Uncharacterized protein (PF3D7_1418200), Plasmodium falciparum

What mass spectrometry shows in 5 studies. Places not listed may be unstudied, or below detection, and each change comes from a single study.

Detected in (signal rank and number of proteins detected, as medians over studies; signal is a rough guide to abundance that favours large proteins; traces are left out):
* cultured cells (Plasmodium falciparum with Homo sapiens): rank 1400 of 2500 (1 study)
* stage V gametocytes: rank 1300 of 2300 (1 study)
* cultured cells: rank 2000 of 3800 (2 studies, 2000 to 2100)
* asexual blood stage (Plasmodium falciparum with Homo sapiens): rank 2700 of 5900 (1 study)